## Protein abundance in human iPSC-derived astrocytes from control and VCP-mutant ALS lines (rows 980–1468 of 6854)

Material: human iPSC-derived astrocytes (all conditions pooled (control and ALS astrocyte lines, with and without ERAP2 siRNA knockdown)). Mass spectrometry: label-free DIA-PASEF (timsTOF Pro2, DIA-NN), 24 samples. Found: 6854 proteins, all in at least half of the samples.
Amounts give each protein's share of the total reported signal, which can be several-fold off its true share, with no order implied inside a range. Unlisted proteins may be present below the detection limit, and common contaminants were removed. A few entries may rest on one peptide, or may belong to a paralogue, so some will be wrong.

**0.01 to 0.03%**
AASDHPPT [Q9NRN7]; ABCB6 [Q9NP58]; ABCD3 [P28288]; ABCE1 [P61221]; ABCF1 [Q8NE71]; ABCF2 [Q9UG63]; ABI1 [Q8IZP0]; ABI2 [Q9NYB9]; ACAA1 [P09110]; ACADM [P11310]; ACBD5 [Q5T8D3]; ADAR [P55265]; ADD1 [P35611]; ADD3 [Q9UEY8]; ADSL [P30566]; AGRN [O00468]; AHCYL1 [O43865]; AHSA1 [O95433]; AIFM1 [O95831]; AIMP1 [Q12904]; AIP [O00170]; AK3 [Q9UIJ7].
AKR1E2 [Q96JD6]; ALDH18A1 [P54886]; ALDH1B1 [P30837]; ALDH3A2 [P51648]; ALDH5A1 [P51649]; ALG2 [Q9H553]; AMPD2 [Q01433]; ANP32B [Q92688]; AP1B1 [Q10567]; AP1M1 [Q9BXS5]; AP2A2 [O94973]; AP3S1 [Q92572]; ARFIP1 [P53367]; ARHGAP1 [Q07960]; ARL2 [P36404]; ARSB [P15848]; ASNS [P08243]; ATP1A2 [P50993]; ATP1B3 [P54709]; ATP2A2 [P16615]; ATP6V0A1 [Q93050]; ATP6V1G1 [O75348].
ATP6V1H [Q9UI12]; BAG6 [P46379]; BANF1 [O75531]; BASP1 [P80723]; BCLAF1 [Q9NYF8]; BCS1L [Q9Y276]; BDH2 [Q9BUT1]; BID [P55957]; BPGM [P07738]; BUB3 [O43684]; BZW1 [Q7L1Q6]; BZW2 [Q9Y6E2]; C11orf68 [Q9H3H3]; C1orf198 [Q9H425]; C1QBP [Q07021]; CAD [P27708]; CAMK2A [Q9UQM7]; CAP2 [P40123]; CAPS [Q13938]; CAT [P04040]; CAVIN1 [Q6NZI2]; CCDC124 [Q96CT7].
CCDC47 [Q96A33]; CCDC88A [Q3V6T2]; CDC42BPA [Q5VT25]; CHMP2A [O43633]; CHMP3 [Q9Y3E7]; CIAPIN1 [Q6FI81]; CKAP5 [Q14008]; CLCN6 [P51797]; CLTCL1 [P53675]; CNOT3 [O75175]; CNP [P09543]; CNPY4 [Q8N129]; CNTRL [Q7Z7A1]; COL6A1 [P12109]; COL6A2 [P12110]; COPG2 [Q9UBF2]; COPS3 [Q9UNS2]; COPS4 [Q9BT78]; COPS5 [Q92905]; COPS8 [Q99627]; COPZ1 [P61923]; CORO2B [Q9UQ03].
COX6C [P09669]; CPNE3 [O75131]; CPSF1 [Q10570]; CPSF6 [Q16630]; CRACR2B [Q8N4Y2]; CRTAP [O75718]; CRYBG1 [Q9Y4K1]; CSDE1 [O75534]; CSK [P41240]; CSNK2B [P67870]; CTSL [P07711]; CYB5R1 [Q9UHQ9]; CYBRD1 [Q53TN4]; CYC1 [P08574]; DCAKD [Q8WVC6]; DCTN3 [O75935]; DCTN4 [Q9UJW0]; DCTN5 [Q9BTE1]; DDB1 [Q16531]; DDX21 [Q9NR30]; DDX39A [O00148]; DERA [Q9Y315].
DHCR7 [Q9UBM7]; DNAJA1 [P31689]; DNAJB1 [P25685]; DNAJC11 [Q9NVH1]; DPP7 [Q9UHL4]; DTX4 [Q9Y2E6]; DUSP3 [P51452]; DYNC1LI1 [Q9Y6G9]; DYNLRB1 [Q9NP97]; ECHDC1 [Q9NTX5]; EDC4 [Q6P2E9]; EFTUD2 [Q15029]; EHD1 [Q9H4M9]; EHD2 [Q9NZN4]; EHD4 [Q9H223]; EIF2B1 [Q14232]; EIF2S2 [P20042]; EIF3B [P55884]; EIF3D [O15371]; EIF3E [P60228]; EIF3F [O00303]; EIF3H [O15372].
EIF3L [Q9Y262]; EIF4A2 [Q14240]; EIF4B [P23588]; EIF4E [P06730]; EIF4G3 [O43432]; ELOB [Q15370]; ELOC [Q15369]; EML5 [Q05BV3]; EML6 [Q6ZMW3]; EPPK1 [P58107]; ERGIC1 [Q969X5]; ESYT1 [Q9BSJ8]; EXOC6B [Q9Y2D4]; EXOC8 [Q8IYI6]; FAHD2A [Q96GK7]; FAM114A1 [Q8IWE2]; FAM120A [Q9NZB2]; FAM98A [Q8NCA5]; FAM98B [Q52LJ0]; FARSA [Q9Y285]; FHL2 [Q14192]; FLOT1 [O75955].
G3BP2 [Q9UN86]; GALK1 [P51570]; GAMT [Q14353]; GAP43 [P17677]; GEMIN4 [P57678]; GFUS [Q13630]; GLRX3 [O76003]; GLS [O94925]; GLUL [P15104]; GMPPB [Q9Y5P6]; GMPS [P49915]; GNA13 [Q14344]; GNAI3 [P08754]; GNB3 [P16520]; GNPDA1 [P46926]; GOLGB1 [Q14789]; GPC4 [O75487]; GPS1 [Q13098]; GPX8 [Q8TED1]; GRB2 [P62993]; GSTK1 [Q9Y2Q3]; HERC1 [Q15751].
HIBCH [Q6NVY1]; HLCS [P50747]; HM13 [Q8TCT9]; HNRNPAB [Q99729]; HUWE1 [Q7Z6Z7]; IDI1 [Q13907]; IDUA [P35475]; IGF2R [P11717]; IKBIP [Q70UQ0]; ILKAP [Q9H0C8]; IMPDH1 [P20839]; IPO9 [Q96P70]; ITGB5 [P18084]; ITSN1 [Q15811]; JPT2 [Q9H910]; KANSL3 [Q9P2N6]; KCTD12 [Q96CX2]; KLC1 [Q07866]; KPNA3 [O00505]; KTN1 [Q86UP2]; LAMTOR5 [O43504]; LANCL1 [O43813].
LEMD2 [Q8NC56]; LETM1 [O95202]; LLGL1 [Q15334]; LNPK [Q9C0E8]; LONP1 [P36776]; LPP [Q93052]; LSS [P48449]; LTA4H [P09960]; LYPLA1 [O75608]; LYPLA2 [O95372]; M6PR [P20645]; MAGT1 [Q9H0U3]; MCCC2 [Q9HCC0]; MCM7 [P33993]; MCUR1 [Q96AQ8]; ME1 [P48163]; ME2 [P23368]; MESD [Q14696]; MGST3 [O14880]; MIOS [Q9NXC5]; MIPEP [Q99797]; MLEC [Q14165].
MMP14 [P50281]; MMP3 [P08254]; MPRIP [Q6WCQ1]; MRPL15 [Q9P015]; MRPS28 [Q9Y2Q9]; MTA1 [Q13330]; MTCH1 [Q9NZJ7]; MTDH [Q86UE4]; MTPN [P58546]; MVB12A [Q96EY5]; MVD [P53602]; MYDGF [Q969H8]; MYG1 [Q9HB07]; MYO7A [Q13402]; NACA; NACA2 [Q9H009]; NAGLU [P54802]; NASP [P49321]; NCEH1 [Q6PIU2]; NDUFA13 [Q9P0J0]; NDUFA4 [O00483]; NDUFB4 [O95168].
NDUFB8 [O95169]; NDUFS1 [P28331]; NDUFS3 [O75489]; NDUFS7 [O75251]; NDUFS8 [O00217]; NECAP2 [Q9NVZ3]; NFS1 [Q9Y697]; NHLRC2 [Q8NBF2]; NIBAN2 [Q96TA1]; NID1 [P14543]; NID2 [Q14112]; NIT2 [Q9NQR4]; NLRC3 [Q7RTR2]; NMT1 [P30419]; NNMT [P40261]; NOP56 [O00567]; NOVA1 [P51513]; NOVA2 [Q9UNW9]; NSDHL [Q15738]; NT5DC2 [Q9H857]; NTN1 [O95631]; NTPCR [Q9BSD7].
NUDC [Q9Y266]; NUDT5 [Q9UKK9]; NUP214 [P35658]; NUP93 [Q8N1F7]; NYAP1 [Q6ZVC0]; ODAD2 [Q5T2S8]; OGDH [Q02218]; OPA1 [O60313]; OPLAH [O14841]; OXSR1 [O95747]; P3H1 [Q32P28]; P4HA2 [O15460]; PABPC4 [Q13310]; PABPC4L [P0CB38]; PABPN1 [Q86U42]; PAM [P19021]; PARP9 [Q8IXQ6]; PCNA [P12004]; PCNP [Q8WW12]; PCYOX1 [Q9UHG3]; PDCD6 [O75340]; PDLIM3 [Q53GG5].
PEF1 [Q9UBV8]; PFAS [O15067]; PFDN5 [Q99471]; PFKL [P17858]; PFKM [P08237]; PGM1 [P36871]; PIGS [Q96S52]; PIN1 [Q13526]; PIPOX [Q9P0Z9]; PITPNA [Q00169]; PITPNB [P48739]; PLBD2 [Q8NHP8]; PLCD1 [P51178]; PLCG1 [P19174]; PLGRKT [Q9HBL7]; PLOD2 [O00469]; PLOD3 [O60568]; PLP2 [Q04941]; PLPBP [O94903]; PLXNB2 [O15031]; PMVK [Q15126]; PNN [Q9H307].
PNPO [Q9NVS9]; PODXL [O00592]; POFUT1 [Q9H488]; POLR2M; POR [P16435]; POSTN [Q15063]; POTEF [A5A3E0]; POTEI [P0CG38]; PPIH [O43447]; PPIL1 [Q9Y3C6]; PPM1G [O15355]; PPP1R18 [Q6NYC8]; PPP1R7 [Q15435]; PPP2R5D [Q14738]; PPP3CA [Q08209]; PPT1 [P50897]; PQBP1 [O60828]; PREX1 [Q8TCU6]; PRKAR2A [P13861]; PRKRA [O75569]; PRPF19 [Q9UMS4]; PRPF6 [O94906].
PRPF8 [Q6P2Q9]; PRRC1 [Q96M27]; PSAP [P07602]; PSMB3 [P49720]; PSMB4 [P28070]; PSMB5 [P28074]; PSMB7 [Q99436]; PSMD5 [Q16401]; PSMD9 [O00233]; PSME2 [Q9UL46]; PSME3 [P61289]; PSPC1 [Q8WXF1]; PTPA [Q15257]; PTPN11 [Q06124]; PUF60 [Q9UHX1]; PYCR1 [P32322]; QARS1 [P47897]; QPRT [Q15274]; QTRT1 [Q9BXR0]; RAB11B [Q15907]; RAB1A [P62820]; RAB5A [P20339].
RAB8A [P61006]; RAB8B [Q92930]; RABIF [P47224]; RABL6 [Q3YEC7]; RANBP6 [O60518]; RAP1GDS1 [P52306]; RBM14 [Q96PK6]; RBM39 [Q14498]; RCC2 [Q9P258]; RCN2 [Q14257]; RFTN1 [Q14699]; RHOA [P61586]; RIC8A [Q9NPQ8]; RNF123 [Q5XPI4]; RPE65 [Q16518]; RPL26 [P61254]; RPL28 [P46779]; RPL30 [P62888]; RPS27L [Q71UM5]; RSL1D1 [O76021]; RTN3 [O95197]; RUFY3 [Q7L099].
S100A11 [P31949]; SACS [Q9NZJ4]; SAE1 [Q9UBE0]; SAR1A [Q9NR31]; SARM1 [Q6SZW1]; SBDS [Q9Y3A5]; SCAMP3 [O14828]; SCAMP4 [Q969E2]; SCFD1 [Q8WVM8]; SCG2 [P13521]; SDCBP [O00560]; SDCCAG8 [Q86SQ7]; SDSL [Q96GA7]; SEC16A [O15027]; SEC23A [Q15436]; SEC23IP [Q9Y6Y8]; SEC24B [O95487]; SEC61B [P60468]; SF3B1 [O75533]; SGPL1 [O95470]; SGTA [O43765]; SH3BP4 [Q9P0V3].
SH3GL1 [Q99961]; SH3GLB1 [Q9Y371]; SH3PXD2B [A1X283]; SIAE [Q9HAT2]; SKP1 [P63208]; SLC12A7 [Q9Y666]; SLC25A1 [P53007]; SLC25A12 [O75746]; SLC25A13 [Q9UJS0]; SLC25A24 [Q6NUK1]; SLC25A4 [P12235]; SLC7A1 [P30825]; SLC9A3R1; SMS [P52788]; SMU1 [Q2TAY7]; SNCA [P37840]; SNRNP200 [O75643]; SNRPD1 [P62314]; SNRPD2 [P62316]; SNU13 [P55769]; SNX12 [Q9UMY4]; SNX2 [O60749].
SORBS1 [Q9BX66]; SORBS2 [O94875]; SRP68 [Q9UHB9]; SRPRB [Q9Y5M8]; SRR [Q9GZT4]; SRRT [Q9BXP5]; SSR3 [Q9UNL2]; SSRP1 [Q08945]; STAT3 [P40763]; STAU1 [O95793]; STIM1 [Q13586]; STOML2 [Q9UJZ1]; STT3A [P46977]; STT3B [Q8TCJ2]; STUB1 [Q9UNE7]; SUB1 [P53999]; SUCLA2 [Q9P2R7]; SUGT1 [Q9Y2Z0]; SVIL [O95425]; SYNE1 [Q8NF91]; TBC1D15 [Q8TC07]; TBCB [Q99426].
TCEA2 [Q15560]; TECR [Q9NZ01]; TES [Q9UGI8]; TFRC [P02786]; THBS1 [P07996]; THUMPD1 [Q9NXG2]; TMED4 [Q7Z7H5]; TMED7 [Q9Y3B3]; TMEM33 [P57088]; TMOD2 [Q9NZR1]; TMX3 [Q96JJ7]; TNPO2 [O14787]; TOR1AIP1 [Q5JTV8]; TP53BP1 [Q12888]; TRAPPC3 [O43617]; TSPYL1 [Q9H0U9]; TTC37; TUBB1 [Q9H4B7]; TWF1 [Q12792]; TWF2 [Q6IBS0]; U2AF1 [Q01081]; UBA2 [Q9UBT2].
UBA6 [A0AVT1]; UBAP2L [Q14157]; UBE2H [P62256]; UBE2L3 [P68036]; UBFD1 [O14562]; UBQLN2 [Q9UHD9]; UBR4 [Q5T4S7]; UBXN1 [Q04323]; UCHL3 [P15374]; UFC1 [Q9Y3C8]; UFL1 [O94874]; UGDH [O60701]; UPF1 [Q92900]; USP9X [Q93008]; VBP1 [P61758]; VPS29 [Q9UBQ0]; VPS4A [Q9UN37]; VTA1 [Q9NP79]; WASF2 [Q9Y6W5]; WLS [Q5T9L3]; XRN2 [Q9H0D6]; ZFYVE26 [Q68DK2].
ZNF148 [Q9UQR1]; ZNF385A [Q96PM9]; ZNF462 [Q96JM2]; ZNRD2 [O60232]; ZPR1 [O75312].